COA3 (Cytochrome c oxidase assembly factor 3), Gallus gallus [A0A8V0ZV35]

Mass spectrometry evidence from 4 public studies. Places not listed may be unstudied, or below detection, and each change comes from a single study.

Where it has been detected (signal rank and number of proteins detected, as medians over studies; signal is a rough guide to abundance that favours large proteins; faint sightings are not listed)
• liver	rank 970 of 3300 (2 studies, 420 to 1500)
• brain	rank 1500 of 6300 (1 study)
• DT40 cells	rank 2500 of 4100 (1 study)